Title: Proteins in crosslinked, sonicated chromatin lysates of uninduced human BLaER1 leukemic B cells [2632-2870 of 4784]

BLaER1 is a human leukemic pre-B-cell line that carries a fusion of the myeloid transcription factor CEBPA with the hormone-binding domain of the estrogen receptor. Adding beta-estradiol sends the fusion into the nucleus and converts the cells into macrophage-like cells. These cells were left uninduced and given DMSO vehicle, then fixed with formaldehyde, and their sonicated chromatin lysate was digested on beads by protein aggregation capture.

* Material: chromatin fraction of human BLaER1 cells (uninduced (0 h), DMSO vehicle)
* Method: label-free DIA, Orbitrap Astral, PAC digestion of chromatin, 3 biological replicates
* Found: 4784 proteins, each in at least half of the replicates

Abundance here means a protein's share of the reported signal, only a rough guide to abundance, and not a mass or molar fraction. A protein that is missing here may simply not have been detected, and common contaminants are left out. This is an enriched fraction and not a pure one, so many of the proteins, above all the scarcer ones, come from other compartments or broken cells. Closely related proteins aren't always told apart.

* Pre-mRNA-splicing factor CWC22 homolog (CWC22) — 11 ppm
* Kinesin-like protein KIFC1 (KIFC1) — 11 ppm
* Golgi membrane protein 1 (GOLM1) — 11 ppm
* Vacuolar protein-sorting-associated protein 25 (VPS25) — 11 ppm
* Peflin (PEF1) — 11 ppm
* Rho guanine nucleotide exchange factor 6 (ARHGEF6) — 11 ppm
* Heparan sulfate 2-O-sulfotransferase 1 (HS2ST1) — 11 ppm
* Signal transducer and activator of transcription 3 (STAT3) — 11 ppm
* Ubiquitin-associated and SH3 domain-containing protein A (UBASH3A) — 11 ppm
* Angio-associated migratory cell protein (AAMP) — 11 ppm
* SNARE-associated protein Snapin (SNAPIN) — 11 ppm
* Ribonuclease P protein subunit p38 (RPP38) — 11 ppm
* U3 small nucleolar ribonucleoprotein protein IMP3 (IMP3) — 11 ppm
* Suppressor of SWI4 1 homolog (PPAN) — 11 ppm
* Double-stranded RNA-binding protein Staufen homolog 2 (STAU2) — 11 ppm
* D-dopachrome decarboxylase (DDT) — 11 ppm
* Anaphase-promoting complex subunit 5 (ANAPC5) — 11 ppm
* Syntaxin-12 (STX12) — 11 ppm
* Interferon regulatory factor 2-binding protein 1 (IRF2BP1) — 11 ppm
* CLIP-associating protein 2 (CLASP2) — 11 ppm
* Serine/threonine-protein kinase TAO3 (TAOK3) — 11 ppm
* Integrator complex subunit 6 (INTS6) — 11 ppm
* Phosphatidylinositol 4-kinase alpha (PI4KA) — 11 ppm
* Glycogenin-1 (GYG1) — 11 ppm
* General transcription factor IIE subunit 1 (GTF2E1) — 11 ppm
* Ribosome biogenesis protein NSA2 homolog (NSA2) — 11 ppm
* Transcription termination factor 2 (TTF2) — 11 ppm
* Pleckstrin homology domain-containing family A member 2 (PLEKHA2) — 11 ppm
* Ribosomal RNA-processing protein 7 homolog A (RRP7A) — 11 ppm
* Corrinoid adenosyltransferase MMAB (MMAB) — 11 ppm
* Cyclin-T1 (CCNT1) — 11 ppm
* Bromodomain-containing protein 3 (BRD3) — 11 ppm
* U3 small nucleolar RNA-associated protein 18 homolog (UTP18) — 11 ppm
* B-cell receptor CD22 (CD22) — 11 ppm
* Interleukin-7 receptor subunit alpha (IL7R) — 11 ppm
* Protein unc-119 homolog B (UNC119B) — 11 ppm
* Synaptic vesicle membrane protein VAT-1 homolog (VAT1) — 11 ppm
* Oxidized purine nucleoside triphosphate hydrolase (NUDT1) — 11 ppm
* ATPase WRNIP1 (WRNIP1) — 11 ppm
* CCR4-NOT transcription complex subunit 6 (CNOT6) — 10 ppm
* Fatty acyl-CoA reductase 1 (FAR1) — 10 ppm
* Protein-lysine N-trimethyltransferase SMYD5 (SMYD5) — 10 ppm
* DNA-directed RNA polymerase III subunit RPC4 (POLR3D) — 10 ppm
* Phosphatidylinositol-binding clathrin assembly protein (PICALM) — 10 ppm
* Cysteine desulfurase (NFS1) — 10 ppm
* Linker for activation of T-cells family member 2 (LAT2) — 10 ppm
* Phosphopentomutase (PGM2) — 10 ppm
* Ubiquitin carboxyl-terminal hydrolase 8 (USP8) — 10 ppm
* Ribosomal biogenesis factor (RBIS) — 10 ppm
* Cell division cycle-associated protein 2 (CDCA2) — 10 ppm
* Alpha-synuclein (SNCA) — 10 ppm
* MOB kinase activator 2 (MOB2) — 10 ppm, detected in 2 of 3
* BRO1 domain-containing protein BROX (BROX) — 10 ppm
* HAUS augmin-like complex subunit 1 (HAUS1) — 10 ppm
* Glucose-induced degradation protein 8 homolog (GID8) — 10 ppm
* Lysophospholipase-like protein 1 (LYPLAL1) — 10 ppm
* A-kinase anchor protein 8-like (AKAP8L) — 10 ppm
* STING ER exit protein (STEEP1) — 10 ppm
* Rho GTPase-activating protein 25 (ARHGAP25) — 10 ppm
* tRNA (guanine(6)-N(2))-methyltransferase THUMP3 (THUMPD3) — 10 ppm
* GTP-binding protein 10 (GTPBP10) — 10 ppm
* E3 ubiquitin-protein ligase BRE1B (RNF40) — 10 ppm
* Dihydropteridine reductase (QDPR) — 10 ppm
* Transcription initiation factor TFIID subunit 9B (TAF9B) — 10 ppm
* NADH dehydrogenase [ubiquinone] 1 alpha subcomplex subunit 11 (NDUFA11) — 10 ppm
* Biogenesis of lysosome-related organelles complex 1 subunit 2 (BLOC1S2) — 10 ppm
* Zinc finger CCCH-type antiviral protein 1-like (ZC3HAV1L) — 10 ppm
* Iron-sulfur cluster assembly enzyme ISCU (ISCU) — 10 ppm
* NOP protein chaperone 1 (NOPCHAP1) — 10 ppm
* Lysozyme C (LYZ) — 10 ppm, detected in 2 of 3
* Protein transport protein Sec61 subunit gamma (SEC61G) — 10 ppm
* Liprin-beta-1 (PPFIBP1) — 10 ppm
* Serine protease FAM111B (FAM111B) — 10 ppm
* Mediator of RNA polymerase II transcription subunit 30 (MED30) — 10 ppm
* Dipeptidyl peptidase 3 (DPP3) — 10 ppm
* ATP-dependent RNA helicase DHX8 (DHX8) — 10 ppm
* Large ribosomal subunit protein uL29m (MRPL47) — 10 ppm
* Spliceosome-associated protein CWC27 homolog (CWC27) — 10 ppm
* RNA-binding protein 7 (RBM7) — 10 ppm
* Activating signal cointegrator 1 complex subunit 2 (ASCC2) — 10 ppm
* ADP-ribosyl cyclase/cyclic ADP-ribose hydrolase 1 (CD38) — 9.9 ppm
* Hydroxyacylglutathione hydrolase, mitochondrial (HAGH) — 9.9 ppm
* Cell division control protein 45 homolog (CDC45) — 9.9 ppm
* Proteasome subunit beta type-10 (PSMB10) — 9.8 ppm
* Dual E2 ubiquitin-conjugating enzyme/E3 ubiquitin-protein ligase BIRC6 (BIRC6) — 9.8 ppm
* Prosaposin (PSAP) — 9.8 ppm
* Serine/threonine-protein kinase mTOR (MTOR) — 9.8 ppm
* Dual specificity protein phosphatase 3 (DUSP3) — 9.8 ppm
* N(6)-adenosine-methyltransferase catalytic subunit METTL3 (METTL3) — 9.8 ppm
* Ubiquitin-like modifier-activating enzyme 5 (UBA5) — 9.8 ppm
* DNA-directed RNA polymerase, mitochondrial (POLRMT) — 9.8 ppm
* Caspase-7 (CASP7) — 9.8 ppm
* Gamma-tubulin complex component 2 (TUBGCP2) — 9.8 ppm
* Iron-responsive element-binding protein 2 (IREB2) — 9.8 ppm
* Casein kinase I isoform epsilon (CSNK1E) — 9.7 ppm
* Melanoma-associated antigen D1 (MAGED1) — 9.7 ppm
* Chromodomain-helicase-DNA-binding protein 7 (CHD7) — 9.7 ppm
* Snurportin-1 (SNUPN) — 9.7 ppm
* NAD(P)H-hydrate epimerase (NAXE) — 9.7 ppm
* LysM and putative peptidoglycan-binding domain-containing protein 2 (LYSMD2) — 9.7 ppm
* PH and SEC7 domain-containing protein 3 (PSD3) — 9.7 ppm
* Transformation/transcription domain-associated protein (TRRAP) — 9.7 ppm
* Lipopolysaccharide-responsive and beige-like anchor protein (LRBA) — 9.7 ppm
* NADH-ubiquinone oxidoreductase chain 4 (MT-ND4) — 9.7 ppm
* Kelch repeat and BTB domain-containing protein 11 (KBTBD11) — 9.7 ppm
* Transmembrane protein 205 (TMEM205) — 9.6 ppm, detected in 2 of 3
* Protein POLR1D, isoform 2 (POLR1D) — 9.6 ppm
* Signal peptidase complex catalytic subunit SEC11C (SEC11C) — 9.6 ppm
* Transcriptional regulator QRICH1 (QRICH1) — 9.6 ppm
* Volume-regulated anion channel subunit LRRC8C (LRRC8C) — 9.6 ppm
* Haloacid dehalogenase-like hydrolase domain-containing protein 2 (HDHD2) — 9.6 ppm
* Proline-rich protein PRCC (PRCC) — 9.6 ppm
* Glutamate--cysteine ligase catalytic subunit (GCLC) — 9.6 ppm
* Cell cycle control protein 50A (TMEM30A) — 9.6 ppm
* WAS protein family homolog 6 (WASH6P) — 9.6 ppm
* PIN2/TERF1-interacting telomerase inhibitor 1 (PINX1) — 9.6 ppm
* Guanine nucleotide-binding protein G(i) subunit alpha-3 (GNAI3) — 9.6 ppm
* WASH complex subunit 5 (WASHC5) — 9.5 ppm
* Small ribosomal subunit protein uS11m (MRPS11) — 9.5 ppm
* Striatin-4 (STRN4) — 9.5 ppm
* Tubulin beta-2A chain (TUBB2A) — 9.5 ppm
* Histone chaperone ASF1B (ASF1B) — 9.5 ppm
* Borealin (CDCA8) — 9.5 ppm
* Raftlin (RFTN1) — 9.5 ppm
* Rho GTPase-activating protein 35 (ARHGAP35) — 9.4 ppm
* tRNA N6-adenosine threonylcarbamoyltransferase (OSGEP) — 9.4 ppm
* Protein bicaudal D homolog 2 (BICD2) — 9.4 ppm
* Gamma-soluble NSF attachment protein (NAPG) — 9.4 ppm
* Mediator of RNA polymerase II transcription subunit 17 (MED17) — 9.4 ppm
* B-cell lymphoma/leukemia 10 (BCL10) — 9.4 ppm
* Ataxin-3 (ATXN3) — 9.4 ppm
* Ribosomal oxygenase 2 (RIOX2) — 9.3 ppm
* N-alpha-acetyltransferase 30 (NAA30) — 9.3 ppm
* Peptidyl-prolyl cis-trans isomerase-like 4 (PPIL4) — 9.3 ppm
* Anaphase-promoting complex subunit 7 (ANAPC7) — 9.3 ppm
* Rho GTPase-activating protein 4 (ARHGAP4) — 9.3 ppm
* E3 ubiquitin-protein ligase ARIH1 (ARIH1) — 9.3 ppm
* Phosphatidylinositol 3-kinase regulatory subunit alpha (PIK3R1) — 9.3 ppm
* Rho guanine nucleotide exchange factor 7 (ARHGEF7) — 9.3 ppm
* Tuftelin-interacting protein 11 (TFIP11) — 9.3 ppm
* NADH-cytochrome b5 reductase 3 (CYB5R3) — 9.2 ppm
* Cysteine and glycine-rich protein 2 (CSRP2) — 9.2 ppm
* Myosin phosphatase Rho-interacting protein (MPRIP) — 9.2 ppm
* WD repeat-containing protein 26 (WDR26) — 9.2 ppm
* Nucleolar protein 9 (NOP9) — 9.2 ppm
* STE20-like serine/threonine-protein kinase (SLK) — 9.2 ppm
* Huntingtin (HTT) — 9.2 ppm
* Negative elongation factor E (NELFE) — 9.2 ppm
* Krueppel-like factor 16 (KLF16) — 9.2 ppm
* GTPase Era, mitochondrial (ERAL1) — 9.2 ppm
* Serine/threonine-protein phosphatase 4 regulatory subunit 1 (PPP4R1) — 9.2 ppm
* pre-mRNA 3' end processing protein WDR33 (WDR33) — 9.2 ppm
* Nucleolar protein 11 (NOL11) — 9.1 ppm
* Mitochondrial ribosome and complex I assembly factor AltMIEF1 (MIEF1) — 9.1 ppm
* Tetraspanin-14 (TSPAN14) — 9.1 ppm
* Zinc finger MYM-type protein 4 (ZMYM4) — 9.1 ppm
* Kinesin-like protein KIF20A (KIF20A) — 9.1 ppm
* Kinetochore-associated protein 1 (KNTC1) — 9.1 ppm
* Biorientation of chromosomes in cell division protein 1-like 1 (BOD1L1) — 9.1 ppm
* Ubiquitin carboxyl-terminal hydrolase 3 (USP3) — 9.1 ppm
* Tyrosine-protein phosphatase non-receptor type 23 (PTPN23) — 9.1 ppm
* Nuclear autoantigen Sp-100 (SP100) — 9.1 ppm, detected in 2 of 3
* Transmembrane protein 11, mitochondrial (TMEM11) — 9 ppm
* Regulator of nonsense transcripts 3B (UPF3B) — 9 ppm
* Retinoblastoma-binding protein 5 (RBBP5) — 9 ppm
* Pumilio homolog 2 (PUM2) — 9 ppm
* Mitogen-activated protein kinase 4 (MAPK4) — 9 ppm
* 5'-nucleotidase domain-containing protein 2 (NT5DC2) — 9 ppm
* FLYWCH family member 2 (FLYWCH2) — 9 ppm
* RNA-binding protein 5 (RBM5) — 8.9 ppm
* Cell division cycle protein 23 homolog (CDC23) — 8.9 ppm
* Oxysterol-binding protein-related protein 11 (OSBPL11) — 8.9 ppm
* Nesprin-2 (SYNE2) — 8.9 ppm
* Inhibitor of nuclear factor kappa-B kinase-interacting protein (IKBIP) — 8.9 ppm
* RNA polymerase II subunit A C-terminal domain phosphatase (CTDP1) — 8.9 ppm
* Prostaglandin reductase 3 (PTGR3) — 8.9 ppm
* Afadin (AFDN) — 8.8 ppm
* F-box/LRR-repeat protein 12 (FBXL12) — 8.8 ppm
* Bifunctional UDP-N-acetylglucosamine 2-epimerase/N-acetylmannosamine kinase (GNE) — 8.8 ppm
* Erbin (ERBIN) — 8.8 ppm
* Lipid droplet-regulating VLDL assembly factor AUP1 (AUP1) — 8.8 ppm
* WD repeat-containing protein 43 (WDR43) — 8.8 ppm
* Homeobox protein cut-like 1 (CUX1) — 8.8 ppm
* COMM domain-containing protein 2 (COMMD2) — 8.8 ppm
* Serine/threonine-protein kinase MARK2 (MARK2) — 8.8 ppm
* CAP-Gly domain-containing linker protein 2 (CLIP2) — 8.8 ppm
* CD48 antigen (CD48) — 8.8 ppm
* Crooked neck-like protein 1 (CRNKL1) — 8.8 ppm
* Mth938 domain-containing protein (AAMDC) — 8.7 ppm
* Ankycorbin (RAI14) — 8.7 ppm
* Nucleoporin NDC1 (NDC1) — 8.7 ppm
* Protein canopy homolog 2 (CNPY2) — 8.7 ppm
* Transcription initiation factor IIA subunit 1 (GTF2A1) — 8.7 ppm
* Multidrug resistance-associated protein 1 (ABCC1) — 8.7 ppm
* Ubiquitin carboxyl-terminal hydrolase 11 (USP11) — 8.7 ppm
* Ubiquitin carboxyl-terminal hydrolase 24 (USP24) — 8.6 ppm
* PIH1 domain-containing protein 1 (PIH1D1) — 8.6 ppm
* Caskin-2 (CASKIN2) — 8.6 ppm
* DnaJ homolog subfamily B member 6 (DNAJB6) — 8.6 ppm
* Chromobox protein homolog 2 (CBX2) — 8.6 ppm
* Protein argonaute-2 (AGO2) — 8.6 ppm
* Prolyl 4-hydroxylase subunit alpha-1 (P4HA1) — 8.6 ppm
* Mitochondrial disaggregase (CLPB) — 8.5 ppm
* RNA-binding protein 45 (RBM45) — 8.5 ppm
* EH domain-binding protein 1-like protein 1 (EHBP1L1) — 8.5 ppm
* ADP-ribosylation factor-like protein 4C (ARL4C) — 8.5 ppm
* WD repeat-containing protein 75 (WDR75) — 8.5 ppm
* General transcription factor 3C polypeptide 2 (GTF3C2) — 8.5 ppm
* Mitochondrial import inner membrane translocase subunit TIM50 (TIMM50) — 8.5 ppm
* Pre-mRNA-processing factor 17 (CDC40) — 8.5 ppm
* Polycomb protein EED (EED) — 8.5 ppm
* Tripartite motif-containing protein 72 (TRIM72) — 8.5 ppm
* Actin-histidine N-methyltransferase (SETD3) — 8.5 ppm
* V-type proton ATPase subunit F (ATP6V1F) — 8.5 ppm
* Integrin beta-2 (ITGB2) — 8.5 ppm
* Mitofusin-1 (MFN1) — 8.4 ppm
* Acylphosphatase-1 (ACYP1) — 8.4 ppm
* ATP-binding cassette sub-family D member 3 (ABCD3) — 8.4 ppm
* Huntingtin-interacting protein K (HYPK) — 8.4 ppm
* Oxysterol-binding protein-related protein 8 (OSBPL8) — 8.4 ppm
* RAS guanyl-releasing protein 2 (RASGRP2) — 8.4 ppm
* Integrator complex subunit 12 (INTS12) — 8.4 ppm
* G-patch domain and KOW motifs-containing protein (GPKOW) — 8.4 ppm
* RAS protein activator like-3 (RASAL3) — 8.4 ppm
* N-acetyl-D-glucosamine kinase (NAGK) — 8.4 ppm
* Receptor-interacting serine/threonine-protein kinase 1 (RIPK1) — 8.3 ppm
* Superkiller complex protein 2 (SKIC2) — 8.3 ppm
* ADP-ribosylation factor-like protein 8B (ARL8B) — 8.3 ppm
* Splicing factor, suppressor of white-apricot homolog (SFSWAP) — 8.3 ppm
* Zinc finger CCCH domain-containing protein 7A (ZC3H7A) — 8.3 ppm
* Large ribosomal subunit protein mL66 (MRPS18A) — 8.3 ppm
* RAB7A-interacting MON1-CCZ1 complex subunit 1 (RIMOC1) — 8.3 ppm
* Protein FAM32A (FAM32A) — 8.3 ppm
* Trafficking protein particle complex subunit 11 (TRAPPC11) — 8.3 ppm
* TELO2-interacting protein 2 (TTI2) — 8.3 ppm
* Microtubule-associated protein 2 (MAP2) — 8.3 ppm
* Integrator complex subunit 2 (INTS2) — 8.3 ppm
* B-cell linker protein (BLNK) — 8.3 ppm
* Pre-mRNA-splicing factor ATP-dependent RNA helicase DHX16 (DHX16) — 8.3 ppm